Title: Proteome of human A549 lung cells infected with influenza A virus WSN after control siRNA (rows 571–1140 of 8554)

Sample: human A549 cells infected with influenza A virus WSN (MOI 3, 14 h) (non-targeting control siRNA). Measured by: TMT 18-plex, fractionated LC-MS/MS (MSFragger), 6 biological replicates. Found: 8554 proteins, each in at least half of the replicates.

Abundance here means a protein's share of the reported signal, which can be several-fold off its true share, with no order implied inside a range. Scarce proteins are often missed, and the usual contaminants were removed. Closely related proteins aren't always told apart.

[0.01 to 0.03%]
ABCC2
ABCD3
ABCF1
ABCF2
ACAA2
ACAD9
ACBD3
ACO2
ACOT1
ACOT9
ACSL3
ACTR2
ACTR3
ADAM10
ADNP
AGO2
AGPS
AHCTF1
AHCYL1
AIMP1
AIMP2
AKAP12
AKAP9
ALCAM
ALDH1B1
ALDH9A1
ALYREF
ANO6
ANXA11
ANXA5
ANXA6
ANXA7
AP2A1
APEX1
AQR
ARCN1
ARID1A
ARPC2
ASH2L
ATAD2
ATAD3A
ATIC
ATP5IF1
ATP5ME
ATP5PO
ATP6V1A
ATP6V1B2
ATXN2L
AUP1
BAG2
BLVRB
BMS1
BOD1L1
BOP1
BPTF
BRIX1
BUB3
BZW1
C1QBP
CA12
CACYBP
CAD
CAPRIN1
CAPZA2
CAPZB
CAV1
CAVIN1
CBR1
CBX1
CCDC47
CDC42BPB
CDK12
CEBPZ
CELF1
CEMIP2
CIRBP
CISD2
CIT
CLIP1
CLPB
CLPP
CLPTM1
CLPX
CNOT1
CNP
CNTN1
COPB1
COPB2
COPG1
COPS2
COX5A
COX5B
COX6B1
CPNE3
CPSF1
CPSF2
CPSF6
CPT1A
CPT2
CSDE1
CSNK2A1
CTNNB1
CTNNBL1
CTNND1
CTPS1
CTR9
CTSB
CTSC
CTTN
CUL3
CUL4B
CYB5R3
CYC1
CYCS
CYFIP1
CYP4F11
DARS2
DBN1
DCTN1
DDOST
DDX19A
DDX24
DDX31
DDX41
DDX50
DDX54
DDX6
DHX29
DHX30
DHX37
DIDO1
DKC1
DNAJA1
DNAJA2
DNAJB1
DNAJC13
DNAJC7
DNM1
DNMT1
DNTTIP2
DOCK7
DPYSL2
DSG2
DSTN
DTYMK
DYNC1LI1
ECI2
EDC4
EEA1
EEF1B2
EFTUD2
EHD1
EIF2S1
EIF2S2
EIF3B
EIF3C
EIF3CL
EIF3D
EIF3G
EIF3I
EIF3L
EIF4A3
EIF4G2
EIF5
ELAVL1
EMC1
EMD
EPHA2
ERH
ERLIN2
ERP29
ESF1
EXOSC10
FABP5
FAM120A
FAM136A
FANCI
FECH
FH
FKBP4
FKBP9
FLOT1
FNDC3A
FUBP3
FXR2
G3BP1
G3BP2
GARS1
GBF1
GEMIN5
GIGYF2
GLG1
GLS
GNAI2
GNAS
GOLGA1
GOLGA5
GORASP2
GRHPR
GRPEL1
GRSF1
GSN
GSTK1
GSTO1
H1-0
H1-10
HARS1
HCFC1
HDGF
HDGFL2
HERC2
HEXB
HMGB2
HSD17B11
HSD17B12
HSDL2
HSPA4L
HSPB1
HTATIP2
HTATSF1
IDH1
IDH3A
IDH3B
IGF1R
IGF2BP3
IK
IMPDH2
INF2
INTS7
IPO5
IPO7
ITGA2
ITGA3
ITGA6
ITGAV
ITGB4
KARS1
KGD4
KIF23
KIF4A
KPNA1
KPNA2
KYNU
LACTB2
LAMB1
LAP3
LARP7
LARS1
LBR
LETM1
LIG3
LMAN1
LRBA
LRRFIP1
LSG1
LUC7L3
LUZP1
MAP7
MARS1
MAT2A
ME2
MESD
MGST1
MIA2
MLEC
MOGS
MPRIP
MRPL1
MRPL12
MRPL15
MRPL38
MRPS22
MRPS9
MRTO4
MSH2
MSH6
MT-CO2
MTA2
MTDH
MYL12B
MYO5A
MYO6
NAA15
NAMPT
NBAS
NBN
NCAPD2
NCEH1
NCKAP1
NCLN
NCOR2
NDUFS1
NDUFV1
NEFL
NKRF
NME2
NNT
NOC2L
NOC3L
NOL11
NOL8
NOP14
NOP16
NPEPPS
NPTN
NSF
NSFL1C
NSUN2
NUCB1
NUCB2
NUDC
NUDT21
NUP107
NUP133
NUP155
NUP160
NUP214
NUP50
NUP98
OGDH
OLA1
OPA1
PABPC4
PARK7
PARP4
PCBP3
PCYOX1
PDHB
PDPR
PDS5A
PDS5B
PEPD
PFAS
PFKM
PFKP
PGAM1
PGAM5
PGRMC1
PHF3
PLA2G4A
PLIN3
PLXNB2
PMPCA
POLA1
POLD1
POLR2B
PON2
POP1
PPA2
PPIF
PPIG
PPM1G
PPP1R12A
PPP2R1A
PRDX6
PRKCA
PRP4K
PRPF19
PRPF3
PRPF4
PRPF40A
PSAT1
PSMA1
PSMA3
PSMA4
PSMA7
PSMB3
PSMC1
PSMC2
PSMC3
PSMC4
PSMC6
PSMD12
PSMD13
PSMD3
PSMD6
PSME1
PSME2
PSME3
PSPC1
PTCD3
PUM3
PWP2
QARS1
RAB11FIP1
RAB5A
RAB6A
RAB8A
RAC1
RAD23B
RAP1B
RARS1
RBBP6
RBBP7
RBM10
RBM17
RBM26
RBM27
RBM4
RCC1
RCC2
RCN1
RDH11
RDX
RECQL
REEP5
RFC1
RHOA
RNF20
RNF40
RNH1
ROCK1
ROCK2
RPF2
RPL10
RPL15
RPL23
RPL27A
RPL29
RPL31
RPL32
RPL36
RPL36A
RPL37
RPL38
RPS13
RPS14
RPS15
RPS15A
RPS17
RPS21
RPS24
RPS26
RPS27
RRM2
RRP1
RRS1
RSF1
RTN4
RTN4IP1
RUVBL1
SACM1L
SAE1
SAFB2
SAP18
SARNP
SART1
SART3
SCAF11
SCP2
SCRIB
SDF4
SDHB
SEC16A
SEC22B
SEC31A
SEPTIN2
SEPTIN7
SF3A3
SFXN1
SGPL1
SIPA1L3
SLC12A2
SLC25A11
SLC25A24
SLC4A7
SLC7A5
SLIRP
SLK
SMARCA1
SMARCC1
SMC6
SMU1
SNRPA1
SNRPD1
SNRPD3
SNRPGP15
SNTB2
SNU13
SOD1
SOD2
SRC
SRP68
SRP72
SRRM2
SRSF10
SRSF2
SRSF7
SRSF9
SSBP1
SSR3
ST13
STAT1
STMN1
STRBP
STT3B
STXBP3
SUB1
SUGP2
SUPT6H
SVIL
SYMPK
SYNE1
TACC1
TARS1
TASOR
TBL2
TBL3
TCEA1
TCERG1
TECR
TFAM
THOC1
THOC5
TIMM44
TIMM50
TMOD3
TMX1
TOR1AIP1
TP53BP1
TPM3
TRAM1
TRIP11
TRIP12
TRMT10C
TRRAP
TSFM
TTC27
TUBB6
TXNDC5
TXNRD1
U2AF1
U2AF2
U2SURP
UCHL1
UFL1
UGGT1
UPF1
UQCRC1
UQCRFS1
UQCRQ
USO1
USP14
USP39
USP9X
UTP14A
UTP15
VAPB
VARS1
VMP1
VPS11
VPS13C
VPS35
WBP11
WDHD1
WDR1
WDR3
WDR36
WDR46
YARS1
YBX1
YWHAG
ZC3H11A
ZC3H15
ZC3HAV1
ZFR
ZMPSTE24
ZMYM4
ZNF326
ZNF638